# Proteome of mitochondria enriched from Toxoplasma gondii-infected cultured human cells [1-338 of 1353]

Mitochondria were enriched from cultured human cells infected with Toxoplasma gondii. In infected cells, host mitochondria tether to the membrane of the parasitophorous vacuole through the parasite effector TgMAF1. During infection they also shed large outer-membrane structures called SPOTs. SPOTs are a response to outer-membrane import stress and depend on TgMAF1 and the host import receptor TOM70.

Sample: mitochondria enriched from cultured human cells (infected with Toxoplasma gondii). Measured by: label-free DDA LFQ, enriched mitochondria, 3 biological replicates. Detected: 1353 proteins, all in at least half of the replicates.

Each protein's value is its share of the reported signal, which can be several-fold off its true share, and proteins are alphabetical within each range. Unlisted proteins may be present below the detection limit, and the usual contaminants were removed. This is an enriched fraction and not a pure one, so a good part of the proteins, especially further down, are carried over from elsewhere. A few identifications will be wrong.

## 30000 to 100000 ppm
gene	description	usual_location
HSPD1	60 kDa heat shock protein, mitochondrial	mitochondrion
SLC25A6	ADP/ATP translocase 3	mitochondrion and membrane

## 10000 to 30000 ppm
gene	protein	usual_location
ATP5F1A	ATP synthase F(1) complex subunit alpha, mitochondrial	mitochondrion and cell membrane
ATP5F1B	ATP synthase F(1) complex subunit beta, mitochondrial	mitochondrion
HSPA9	Stress-70 protein, mitochondrial	mitochondrion and nucleus
IMMT	MICOS complex subunit MIC60	mitochondrion
PHB1	Prohibitin 1	mitochondrion and nucleus
PHB2	Prohibitin-2	mitochondrion and cytoplasm
RPL23	Large ribosomal subunit protein uL14	cytoplasm
RPL38	Large ribosomal subunit protein eL38	cytoplasm
SLC25A5	ADP/ATP translocase 2	mitochondrion and membrane
VDAC1	Non-selective voltage-gated ion channel VDAC1	mitochondrion and cell membrane
VDAC2	Non-selective voltage-gated ion channel VDAC2	mitochondrion and membrane

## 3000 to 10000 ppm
gene	protein_name	usual_location
ALDH18A1	Delta-1-pyrroline-5-carboxylate synthase	mitochondrion
ATAD3A	ATPase family AAA domain-containing protein 3A	mitochondrion
ATP5F1C	ATP synthase F(1) complex subunit gamma, mitochondrial	mitochondrion
ATP5ME	ATP synthase F(0) complex subunit e, mitochondrial	mitochondrion
ATP5PB	ATP synthase peripheral stalk subunit b, mitochondrial	mitochondrion
ATP5PD	ATP synthase peripheral stalk subunit d, mitochondrial	mitochondrion
ATP5PO	ATP synthase peripheral stalk subunit OSCP, mitochondrial	mitochondrion
B4DLN1	Mitochondrial dicarboxylate carrier	
CHCHD3	MICOS complex subunit MIC19	mitochondrion and cytoplasm
COX4I1	Cytochrome c oxidase subunit 4 isoform 1, mitochondrial	mitochondrion
COX5A	Cytochrome c oxidase subunit 5A, mitochondrial	mitochondrion
COX5B	Cytochrome c oxidase subunit 5B, mitochondrial	mitochondrion
COX6B1	Cytochrome c oxidase subunit 6B1	mitochondrion
COX6C	Cytochrome c oxidase subunit 6C	mitochondrion
DDX3X	ATP-dependent RNA helicase DDX3X	cell membrane and nucleus
H1-2	Histone H1.2	nucleus and chromosome
H2AX	Histone H2AX	nucleus and chromosome
H3C15	Histone H3.2	nucleus and chromosome
H4C1	Histone H4	nucleus and chromosome
HADHA	Trifunctional enzyme subunit alpha, mitochondrial	mitochondrion
HADHB	Trifunctional enzyme subunit beta, mitochondrial	mitochondrion and endoplasmic reticulum
HSPA5	Endoplasmic reticulum chaperone BiP	endoplasmic reticulum and melanosome
HSPA8	Heat shock cognate 71 kDa protein	cytoplasm and melanosome
HSPE1	10 kDa heat shock protein, mitochondrial	mitochondrion
LRPPRC	Leucine-rich PPR motif-containing protein, mitochondrial	mitochondrion and nucleus
MDH2	Malate dehydrogenase, mitochondrial	mitochondrion
NDUFB10	NADH dehydrogenase [ubiquinone] 1 beta subcomplex subunit 10	mitochondrion
PARP1	Poly [ADP-ribose] polymerase 1	chromosome and nucleus
PGAM5	Serine/threonine-protein phosphatase PGAM5, mitochondrial	mitochondrion
PHF6	PHD finger protein 6	nucleus and nucleolus
PYCR2	Pyrroline-5-carboxylate reductase 2	cytoplasm and mitochondrion
RPL11	Large ribosomal subunit protein uL5	nucleus and nucleolus
RPL22	Large ribosomal subunit protein eL22	cytoplasm
RPS7	Small ribosomal subunit protein eS7	cytoplasm and cytoskeleton
SFXN1	Sideroflexin-1	mitochondrion
SSBP1	Single-stranded DNA-binding protein, mitochondrial	mitochondrion
STOML2	Stomatin-like protein 2, mitochondrial	cell membrane and mitochondrion
TFAM	Transcription factor A, mitochondrial	mitochondrion
TMA16	Translation machinery-associated protein 16	nucleus
TOMM70	Mitochondrial import receptor subunit TOM70	mitochondrion
TRAP1	Heat shock protein 75 kDa, mitochondrial	mitochondrion
TRMT10C	tRNA methyltransferase 10 homolog C	mitochondrion
TUFM	Elongation factor Tu, mitochondrial	mitochondrion
UQCRB	Cytochrome b-c1 complex subunit 7	mitochondrion
UQCRC1	Cytochrome b-c1 complex subunit 1, mitochondrial	mitochondrion
UQCRC2	Cytochrome b-c1 complex subunit 2, mitochondrial	mitochondrion
VDAC3	Non-selective voltage-gated ion channel VDAC3	mitochondrion and membrane
VIM	Vimentin	cytoplasm and cytoskeleton

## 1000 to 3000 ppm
gene_name	protein_name	usual_location
ACAT1	Acetyl-CoA acetyltransferase, mitochondrial	mitochondrion
ACTG1	Actin, cytoplasmic 2	cytoplasm and cytoskeleton
AFG3L2	Mitochondrial inner membrane m-AAA protease component AFG3L2	mitochondrion
AGK	Acylglycerol kinase, mitochondrial	mitochondrion
AIFM1	Apoptosis-inducing factor 1, mitochondrial	mitochondrion and cytoplasm
AK2	Adenylate kinase 2, mitochondrial	mitochondrion
AKAP1	A-kinase anchor protein 1, mitochondrial	mitochondrion
ATAD1	Outer mitochondrial transmembrane helix translocase	mitochondrion and peroxisome
ATP5MG	ATP synthase F(0) complex subunit g, mitochondrial	mitochondrion
ATP5MK	ATP synthase F(0) complex subunit k, mitochondrial	mitochondrion
ATP5PF	ATP synthase peripheral stalk subunit F6, mitochondrial	mitochondrion
CANX	Calnexin	endoplasmic reticulum and mitochondrion
CCDC124	Coiled-coil domain-containing protein 124	cytoplasm and cytoskeleton
CHCHD2/CHCHD2P9	Coiled-coil-helix-coiled-coil-helix domain-containing protein 2	nucleus and mitochondrion
CLPB	Mitochondrial disaggregase	mitochondrion
COA3	Cytochrome c oxidase assembly factor 3 homolog, mitochondrial	mitochondrion
COX6A1	Cytochrome c oxidase subunit 6A1, mitochondrial	mitochondrion
COX7C	Cytochrome c oxidase subunit 7C, mitochondrial	mitochondrion
CWF19L2	CWF19-like protein 2	
CYC1	Cytochrome c1, heme protein, mitochondrial	mitochondrion
CYCS	Cytochrome c	mitochondrion
DDX5	Probable ATP-dependent RNA helicase DDX5	nucleus and nucleolus
DHX30	ATP-dependent RNA helicase DHX30	cytoplasm and mitochondrion
DLD	Dihydrolipoyl dehydrogenase, mitochondrial	mitochondrion and nucleus
ECHS1	Enoyl-CoA hydratase, mitochondrial	mitochondrion
ETFA	Electron transfer flavoprotein subunit alpha, mitochondrial	mitochondrion
ETFB	Electron transfer flavoprotein subunit beta	mitochondrion
FAM162A	Protein FAM162A	mitochondrion
FRG1	Protein FRG1	nucleus and cajal body
GLUD1/GLUD2	Glutamate dehydrogenase 1, mitochondrial	mitochondrion and endoplasmic reticulum
GOT2	Aspartate aminotransferase, mitochondrial	mitochondrion and cell membrane
GPD2	Glycerol-3-phosphate dehydrogenase, mitochondrial	mitochondrion
GRPEL1	GrpE protein homolog 1, mitochondrial	mitochondrion
H2BC4	Histone H2B type 1-C/E/F/G/I	nucleus and chromosome
HCCS	Holocytochrome c-type synthase	mitochondrion and membrane
HIGD1A	HIG1 domain family member 1A, mitochondrial	mitochondrion
HSP90B1	Endoplasmin	endoplasmic reticulum and sarcoplasmic reticulum lumen
HSPA1B/HSPA1A	Heat shock 70 kDa protein 1B	cytoplasm and cytoskeleton
IDH3B	Isocitrate dehydrogenase [NAD] subunit beta, mitochondrial	mitochondrion
LETM1	Mitochondrial proton/calcium exchanger protein	mitochondrion
LRRC59	Leucine-rich repeat-containing protein 59	microsome membrane and endoplasmic reticulum
MICOS13	MICOS complex subunit MIC13	mitochondrion
MRPL11	Large ribosomal subunit protein uL11m	mitochondrion
MRPL14	Large ribosomal subunit protein uL14m	mitochondrion
MRPL15	Large ribosomal subunit protein uL15m	mitochondrion
MRPL16	Large ribosomal subunit protein uL16m	mitochondrion
MRPL17	Large ribosomal subunit protein bL17m	mitochondrion
MRPL2	Large ribosomal subunit protein uL2m	mitochondrion
MRPL3	Large ribosomal subunit protein uL3m	mitochondrion
MRPL39	Large ribosomal subunit protein mL39	mitochondrion
MRPL40	Large ribosomal subunit protein mL40	mitochondrion
MRPL43	Large ribosomal subunit protein mL43	mitochondrion
MRPL45	Large ribosomal subunit protein mL45	mitochondrion
MRPL46	Large ribosomal subunit protein mL46	mitochondrion
MRPL55	Large ribosomal subunit protein mL55	mitochondrion
MRPS15	Small ribosomal subunit protein uS15m	mitochondrion
MRPS16	Small ribosomal subunit protein bS16m	mitochondrion
MRPS22	Small ribosomal subunit protein mS22	mitochondrion
MRPS23	Small ribosomal subunit protein mS23	mitochondrion
MRPS26	Small ribosomal subunit protein mS26	mitochondrion
MRPS31	Small ribosomal subunit protein mS31	mitochondrion
MRPS34	Small ribosomal subunit protein mS34	mitochondrion
MRPS7	Small ribosomal subunit protein uS7m	mitochondrion
MRPS9	Small ribosomal subunit protein uS9m	mitochondrion
MT-ATP8	ATP synthase F(0) complex subunit 8	mitochondrion
MTCH2	Mitochondrial carrier homolog 2	mitochondrion
MTHFD1L	Monofunctional C1-tetrahydrofolate synthase, mitochondrial	mitochondrion
NDUFA10	NADH dehydrogenase [ubiquinone] 1 alpha subcomplex subunit 10, mitochondrial	mitochondrion
NDUFA12	NADH dehydrogenase [ubiquinone] 1 alpha subcomplex subunit 12	mitochondrion
NDUFA4	Cytochrome c oxidase subunit NDUFA4	mitochondrion
NDUFA5	NADH dehydrogenase [ubiquinone] 1 alpha subcomplex subunit 5	mitochondrion
NDUFA8	NADH dehydrogenase [ubiquinone] 1 alpha subcomplex subunit 8	mitochondrion
NDUFAF4	NADH dehydrogenase [ubiquinone] 1 alpha subcomplex assembly factor 4	mitochondrion and membrane
NDUFB9	NADH dehydrogenase [ubiquinone] 1 beta subcomplex subunit 9	mitochondrion
NDUFS1	NADH-ubiquinone oxidoreductase 75 kDa subunit, mitochondrial	mitochondrion
NDUFS2	NADH dehydrogenase [ubiquinone] iron-sulfur protein 2, mitochondrial	mitochondrion
NDUFS3	NADH dehydrogenase [ubiquinone] iron-sulfur protein 3, mitochondrial	mitochondrion
NDUFS5	NADH dehydrogenase [ubiquinone] iron-sulfur protein 5	mitochondrion
NDUFV1	NADH dehydrogenase [ubiquinone] flavoprotein 1, mitochondrial	mitochondrion
NME2	Nucleoside diphosphate kinase B	cytoplasm and cell projection
NNT	NAD(P) transhydrogenase, mitochondrial	mitochondrion
OAT	Ornithine aminotransferase, mitochondrial	mitochondrion
OCIAD1	OCIA domain-containing protein 1	endosome
OPA1	Dynamin-like GTPase OPA1, mitochondrial	
PABPC1	Polyadenylate-binding protein 1	cytoplasm and stress granule
PDHB	Pyruvate dehydrogenase E1 component subunit beta, mitochondrial	mitochondrion
PES1	Pescadillo homolog	nucleus and nucleolus
PPIF	Peptidyl-prolyl cis-trans isomerase F, mitochondrial	mitochondrion
PYCR1	Pyrroline-5-carboxylate reductase 1, mitochondrial	mitochondrion
RPL10	Large ribosomal subunit protein uL16	cytoplasm
RPL17	Large ribosomal subunit protein uL22	cytoplasm
RPL18A	Large ribosomal subunit protein eL20	cytoplasm
RPL3	Large ribosomal subunit protein uL3	nucleus and nucleolus
RPL30	Large ribosomal subunit protein eL30	cytoplasm
RPL35A	Large ribosomal subunit protein eL33	cytoplasm
RPL4	Large ribosomal subunit protein uL4	cytoplasm
RPL7A	Large ribosomal subunit protein eL8	cytoplasm
RPL8	Large ribosomal subunit protein uL2	cytoplasm
RPL9	Large ribosomal subunit protein uL6	cytoplasm
RPS10	Small ribosomal subunit protein eS10	cytoplasm and nucleus
RPS11	Small ribosomal subunit protein uS17	cytoplasm and nucleus
RPS14	Small ribosomal subunit protein uS11	cytoplasm and nucleus
RPS16	Small ribosomal subunit protein uS9	cytoplasm and nucleus
RPS17	Small ribosomal subunit protein eS17	cytoplasm and nucleus
RPS18	Small ribosomal subunit protein uS13	cytoplasm
RPS19	Small ribosomal subunit protein eS19	cytoplasm and nucleus
RPS20	Small ribosomal subunit protein uS10	cytoplasm
RPS25	Small ribosomal subunit protein eS25	cytoplasm
RPS27	Small ribosomal subunit protein eS27	cytoplasm and nucleus
RPS3	Small ribosomal subunit protein uS3	cytoplasm and nucleus
RPS3A	Small ribosomal subunit protein eS1	cytoplasm and nucleus
RPS4X	Small ribosomal subunit protein eS4, X isoform	cytoplasm and nucleus
RPS5	Small ribosomal subunit protein uS7	cytoplasm and nucleus
RPS6	Small ribosomal subunit protein eS6	cytoplasm and nucleus
RPS8	Small ribosomal subunit protein eS8	cytoplasm and membrane
RRBP1	Ribosome-binding protein 1	endoplasmic reticulum
SDHA	Succinate dehydrogenase [ubiquinone] flavoprotein subunit, mitochondrial	mitochondrion
SDHB	Succinate dehydrogenase [ubiquinone] iron-sulfur subunit, mitochondrial	mitochondrion
SHMT2	Serine hydroxymethyltransferase, mitochondrial	mitochondrion and cytoplasm
SLC25A11	Mitochondrial 2-oxoglutarate/malate carrier protein	mitochondrion
SLC25A13	Electrogenic aspartate/glutamate antiporter SLC25A13, mitochondrial	mitochondrion
SLC25A3	Solute carrier family 25 member 3	mitochondrion
SLIRP	SRA stem-loop-interacting RNA-binding protein, mitochondrial	mitochondrion and nucleus
SRP14	Signal recognition particle 14 kDa protein	cytoplasm
SRP9	Signal recognition particle 9 kDa protein	cytoplasm
TIMM44	Mitochondrial import inner membrane translocase subunit TIM44	mitochondrion
TIMM50	Mitochondrial import inner membrane translocase subunit TIM50	mitochondrion and nucleus
TOMM20	Mitochondrial import receptor subunit TOM20 homolog	mitochondrion
TOMM40	Mitochondrial import receptor subunit TOM40 homolog	mitochondrion
TOMM5	Mitochondrial import receptor subunit TOM5 homolog	mitochondrion
TOMM6	Mitochondrial import receptor subunit TOM6 homolog	mitochondrion
UBA52	Ubiquitin-ribosomal protein eL40 fusion protein	cytoplasm and nucleus
UQCRFS1/UQCRFS1P1	Cytochrome b-c1 complex subunit Rieske, mitochondrial	mitochondrion
UQCRH	Cytochrome b-c1 complex subunit 6, mitochondrial	mitochondrion
UQCRQ	Cytochrome b-c1 complex subunit 8	mitochondrion
YME1L1	ATP-dependent zinc metalloprotease YME1L1	mitochondrion

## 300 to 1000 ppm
gene_name	description	matched_species	usual_location
ACADM	Medium-chain specific acyl-CoA dehydrogenase, mitochondrial	Homo sapiens	mitochondrion
ALDH1B1	Aldehyde dehydrogenase X, mitochondrial	Homo sapiens	mitochondrion
APOOL	MICOS complex subunit MIC27	Homo sapiens	mitochondrion
ATAD3B	ATPase family AAA domain-containing protein 3B	Homo sapiens	mitochondrion
ATP5F1D	ATP synthase F(1) complex subunit delta, mitochondrial	Homo sapiens	mitochondrion
ATP5F1E	ATP synthase F(1) complex subunit epsilon, mitochondrial	Homo sapiens	mitochondrion
ATP5IF1	ATPase inhibitor, mitochondrial	Homo sapiens	mitochondrion
BUD23	18S rRNA (guanine-N(7))-methyltransferase	Homo sapiens	nucleus and nucleoplasm
C19orf53	Leydig cell tumor 10 kDa protein homolog	Homo sapiens	
C1QBP	Complement component 1 Q subcomponent-binding protein, mitochondrial	Homo sapiens	mitochondrion and nucleus
CHCHD6	MICOS complex subunit MIC25	Homo sapiens	mitochondrion
CKAP4	Cytoskeleton-associated protein 4	Homo sapiens	endoplasmic reticulum and cell membrane
CKMT1A	Creatine kinase U-type, mitochondrial	Homo sapiens	mitochondrion
CLPX	ATP-dependent clpX-like chaperone, mitochondrial	Homo sapiens	mitochondrion
CORO7-PAM16	Coronin	Homo sapiens	
COX7A2	Cytochrome c oxidase subunit 7A2, mitochondrial	Homo sapiens	mitochondrion
CPOX	Oxygen-dependent coproporphyrinogen-III oxidase, mitochondrial	Homo sapiens	mitochondrion
CS	Citrate synthase, mitochondrial	Homo sapiens	mitochondrion
DAP3	Small ribosomal subunit protein mS29	Homo sapiens	mitochondrion
DDX28	Probable ATP-dependent RNA helicase DDX28	Homo sapiens	nucleus and mitochondrion
DLAT	Dihydrolipoyllysine-residue acetyltransferase component of pyruvate dehydrogenase complex, mitochondrial	Homo sapiens	mitochondrion
DNAJA1	DnaJ homolog subfamily A member 1	Homo sapiens	membrane and cytoplasm
DNAJA3	DnaJ homolog subfamily A member 3, mitochondrial	Homo sapiens	mitochondrion and cytoplasm
DNAJC11	DnaJ homolog subfamily C member 11	Homo sapiens	mitochondrion
DNAJC19	Mitochondrial import inner membrane translocase subunit TIM14	Homo sapiens	mitochondrion
EPPK1	Epiplakin	Homo sapiens	cytoplasm and cytoskeleton
ERAL1	GTPase Era, mitochondrial	Homo sapiens	mitochondrion
FAM32A	Protein FAM32A	Homo sapiens	nucleus
FH	Fumarate hydratase, mitochondrial	Homo sapiens	mitochondrion and cytoplasm
FKBP8	Peptidyl-prolyl cis-trans isomerase FKBP8	Homo sapiens	mitochondrion
GADD45GIP1	Large ribosomal subunit protein mL64	Homo sapiens	mitochondrion and nucleus
GATC	Glutamyl-tRNA(Gln) amidotransferase subunit C, mitochondrial	Homo sapiens	mitochondrion
GRSF1	G-rich sequence factor 1	Homo sapiens	mitochondrion and cytoplasm
H0YC42	Tumor protein D52	Homo sapiens	
HAX1	HCLS1-associated protein X-1	Homo sapiens	mitochondrion and endoplasmic reticulum
HK1	Hexokinase-1	Homo sapiens	mitochondrion and cytoplasm
HNRNPA2B1	Heterogeneous nuclear ribonucleoproteins A2/B1	Homo sapiens	nucleus and nucleoplasm
HNRNPM	Heterogeneous nuclear ribonucleoprotein M	Homo sapiens	nucleus and nucleolus
HSD17B10	3-hydroxyacyl-CoA dehydrogenase type-2	Homo sapiens	mitochondrion
HSP90AB1	Heat shock protein HSP 90-beta	Homo sapiens	cytoplasm and melanosome
IARS2	Isoleucine--tRNA ligase, mitochondrial	Homo sapiens	mitochondrion
IDH3A	Isocitrate dehydrogenase [NAD] subunit alpha, mitochondrial	Homo sapiens	mitochondrion
IGF2BP1	Insulin-like growth factor 2 mRNA-binding protein 1	Homo sapiens	nucleus and cytoplasm
KTN1	Kinectin	Homo sapiens	endoplasmic reticulum
LONP1	Lon protease homolog, mitochondrial	Homo sapiens	mitochondrion
MAP7D3	MAP7 domain-containing protein 3	Homo sapiens	cytoplasm and cytoskeleton
MICOS10	MICOS complex subunit MIC10	Homo sapiens	mitochondrion
MPG	DNA-3-methyladenine glycosylase	Homo sapiens	cytoplasm and mitochondrion
MRM3	rRNA methyltransferase 3, mitochondrial	Homo sapiens	mitochondrion
MRPL13	Large ribosomal subunit protein uL13m	Homo sapiens	mitochondrion
MRPL18	Large ribosomal subunit protein uL18m	Homo sapiens	mitochondrion
MRPL22	Large ribosomal subunit protein uL22m	Homo sapiens	mitochondrion
MRPL24	Large ribosomal subunit protein uL24m	Homo sapiens	mitochondrion
MRPL27	Large ribosomal subunit protein bL27m	Homo sapiens	mitochondrion
MRPL28	Large ribosomal subunit protein bL28m	Homo sapiens	mitochondrion
MRPL33	Large ribosomal subunit protein bL33m	Homo sapiens	mitochondrion
MRPL37	Large ribosomal subunit protein mL37	Homo sapiens	mitochondrion
MRPL38	Large ribosomal subunit protein mL38	Homo sapiens	mitochondrion
MRPL47	Large ribosomal subunit protein uL29m	Homo sapiens	mitochondrion
MRPL48	Large ribosomal subunit protein mL48	Homo sapiens	mitochondrion
MRPL58	Large ribosomal subunit protein mL62	Homo sapiens	mitochondrion
MRPL9	Large ribosomal subunit protein bL9m	Homo sapiens	mitochondrion
MRPS11	Small ribosomal subunit protein uS11m	Homo sapiens	mitochondrion
MRPS17	Small ribosomal subunit protein uS17m	Homo sapiens	mitochondrion
MRPS18A	Large ribosomal subunit protein mL66	Homo sapiens	mitochondrion
MRPS18B	Small ribosomal subunit protein mS40	Homo sapiens	mitochondrion
MRPS21	Small ribosomal subunit protein bS21m	Homo sapiens	mitochondrion
MRPS25	Small ribosomal subunit protein mS25	Homo sapiens	mitochondrion
MRPS28	Small ribosomal subunit protein bS1m	Homo sapiens	mitochondrion
MRPS33	Small ribosomal subunit protein mS33	Homo sapiens	mitochondrion
MRPS35	Small ribosomal subunit protein mS35	Homo sapiens	mitochondrion
MRPS5	Small ribosomal subunit protein uS5m	Homo sapiens	mitochondrion
MTHFD2	Bifunctional methylenetetrahydrofolate dehydrogenase/cyclohydrolase, mitochondrial	Homo sapiens	mitochondrion
MTX2	Metaxin-2	Homo sapiens	mitochondrion
NDUFA13	NADH dehydrogenase [ubiquinone] 1 alpha subcomplex subunit 13	Homo sapiens	mitochondrion and nucleus
NDUFA2	NADH dehydrogenase [ubiquinone] 1 alpha subcomplex subunit 2	Homo sapiens	mitochondrion
NDUFA3	NADH dehydrogenase [ubiquinone] 1 alpha subcomplex subunit 3	Homo sapiens	mitochondrion
NDUFA6	NADH dehydrogenase [ubiquinone] 1 alpha subcomplex subunit 6	Homo sapiens	mitochondrion
NDUFA7	NADH dehydrogenase [ubiquinone] 1 alpha subcomplex subunit 7	Homo sapiens	mitochondrion
NDUFA9	NADH dehydrogenase [ubiquinone] 1 alpha subcomplex subunit 9, mitochondrial	Homo sapiens	mitochondrion
NDUFAF2	NADH dehydrogenase [ubiquinone] 1 alpha subcomplex assembly factor 2	Homo sapiens	mitochondrion
NDUFAF3	NADH dehydrogenase [ubiquinone] 1 alpha subcomplex assembly factor 3	Homo sapiens	nucleus and mitochondrion
NDUFB1	NADH dehydrogenase [ubiquinone] 1 beta subcomplex subunit 1	Homo sapiens	mitochondrion
NDUFB4	NADH dehydrogenase [ubiquinone] 1 beta subcomplex subunit 4	Homo sapiens	mitochondrion
NDUFB6	NADH dehydrogenase [ubiquinone] 1 beta subcomplex subunit 6	Homo sapiens	mitochondrion
NDUFB7	NADH dehydrogenase [ubiquinone] 1 beta subcomplex subunit 7	Homo sapiens	mitochondrion
NDUFS7	NADH dehydrogenase [ubiquinone] iron-sulfur protein 7, mitochondrial	Homo sapiens	mitochondrion
NDUFS8	NADH dehydrogenase [ubiquinone] iron-sulfur protein 8, mitochondrial	Homo sapiens	mitochondrion
NSUN5	28S rRNA (cytosine-C(5))-methyltransferase	Homo sapiens	nucleus and nucleolus
PARP2	Poly [ADP-ribose] polymerase 2	Homo sapiens	nucleus and chromosome
PDHA1	Pyruvate dehydrogenase E1 component subunit alpha, somatic form, mitochondrial	Homo sapiens	mitochondrion
PGRMC1	Membrane-associated progesterone receptor component 1	Homo sapiens	microsome membrane and smooth endoplasmic reticulum membrane
PMPCA	Mitochondrial-processing peptidase subunit alpha	Homo sapiens	mitochondrion
PRDX3	Thioredoxin-dependent peroxide reductase, mitochondrial	Homo sapiens	mitochondrion and cytoplasm
PRKAR2A	cAMP-dependent protein kinase type II-alpha regulatory subunit	Homo sapiens	cytoplasm and cell membrane
PTCD1	Pentatricopeptide repeat-containing protein 1, mitochondrial	Homo sapiens	mitochondrion
PTRH2	Peptidyl-tRNA hydrolase 2, mitochondrial	Homo sapiens	mitochondrion
RCC2	Protein RCC2	Homo sapiens	nucleus and nucleolus
RIOK1	Serine/threonine-protein kinase RIO1	Homo sapiens	cytoplasm and cytosol
RPL10A	Large ribosomal subunit protein uL1	Homo sapiens	cytoplasm
RPL13	Large ribosomal subunit protein eL13	Homo sapiens	cytoplasm
RPL13A	Large ribosomal subunit protein uL13	Homo sapiens	cytoplasm
RPL14	Large ribosomal subunit protein eL14	Homo sapiens	cytoplasm
RPL15	Large ribosomal subunit protein eL15	Homo sapiens	cytoplasm
RPL18	Large ribosomal subunit protein eL18	Homo sapiens	cytoplasm and cytosol
RPL19	Large ribosomal subunit protein eL19	Homo sapiens	cytoplasm
RPL21	Large ribosomal subunit protein eL21	Homo sapiens	cytoplasm and cytosol
RPL23A	Large ribosomal subunit protein uL23	Homo sapiens	cytoplasm and nucleus
RPL24	Large ribosomal subunit protein eL24	Homo sapiens	cytoplasm
RPL26	Large ribosomal subunit protein uL24	Homo sapiens	cytoplasm
RPL27	Large ribosomal subunit protein eL27	Homo sapiens	cytoplasm and cytosol
RPL27A	Large ribosomal subunit protein uL15	Homo sapiens	cytoplasm
RPL28	Large ribosomal subunit protein eL28	Homo sapiens	cytoplasm
RPL29	Large ribosomal subunit protein eL29	Homo sapiens	cytoplasm
RPL31	Large ribosomal subunit protein eL31	Homo sapiens	cytoplasm
RPL32	Large ribosomal subunit protein eL32	Homo sapiens	cytoplasm
RPL36	Large ribosomal subunit protein eL36	Homo sapiens	cytoplasm and cytosol
RPL6	Large ribosomal subunit protein eL6	Homo sapiens	cytoplasm and cytosol
RPL7	Large ribosomal subunit protein uL30	Homo sapiens	cytoplasm
RPN1	Dolichyl-diphosphooligosaccharide--protein glycosyltransferase subunit 1	Homo sapiens	endoplasmic reticulum and melanosome
RPS13	Small ribosomal subunit protein uS15	Homo sapiens	cytoplasm and nucleus
RPS2	Small ribosomal subunit protein uS5	Homo sapiens	cytoplasm and nucleus
RPS23	Small ribosomal subunit protein uS12	Homo sapiens	cytoplasm and cytosol
RPS29	Small ribosomal subunit protein uS14	Homo sapiens	cytoplasm and cytosol
RPS9	Small ribosomal subunit protein uS4	Homo sapiens	cytoplasm and nucleus
SAMM50	Sorting and assembly machinery component 50 homolog	Homo sapiens	mitochondrion and cytoplasm
SLC25A1	Tricarboxylate transport protein, mitochondrial	Homo sapiens	mitochondrion
SLC25A22	Mitochondrial glutamate carrier 1	Homo sapiens	mitochondrion
SLC25A24	Mitochondrial adenyl nucleotide antiporter SLC25A24	Homo sapiens	mitochondrion
SLC35A4	SLC35A4 upstream open reading frame protein	Homo sapiens	mitochondrion
SUCLG1	Succinate--CoA ligase [ADP/GDP-forming] subunit alpha, mitochondrial	Homo sapiens	mitochondrion
TFB1M	Dimethyladenosine transferase 1, mitochondrial	Homo sapiens	mitochondrion
TGGT1_288650	Dense granule protein GRA12	Toxoplasma gondii	
TIMM9	Mitochondrial import inner membrane translocase subunit Tim9	Homo sapiens	mitochondrion
TMEM256	Transmembrane protein 256	Homo sapiens	membrane
TOMM22	Mitochondrial import receptor subunit TOM22 homolog	Homo sapiens	mitochondrion
TOMM7	Mitochondrial import receptor subunit TOM7 homolog	Homo sapiens	mitochondrion
TRMT112	Multifunctional methyltransferase subunit TRM112-like protein	Homo sapiens	nucleus and nucleoplasm
TSFM	Elongation factor Ts, mitochondrial	Homo sapiens	mitochondrion
TSR1	Pre-rRNA-processing protein TSR1 homolog	Homo sapiens	nucleus and nucleolus
VCP	Transitional endoplasmic reticulum ATPase	Homo sapiens	cytoplasm and cytosol

Mitochondrial proteins dominate, including HSPD1, ADP/ATP translocases, the prohibitins, VDAC channels and ATP synthase subunits. Cytosolic ribosomal proteins, histones and nuclear proteins such as PHF6 and PARP1 show that the enrichment is not pure.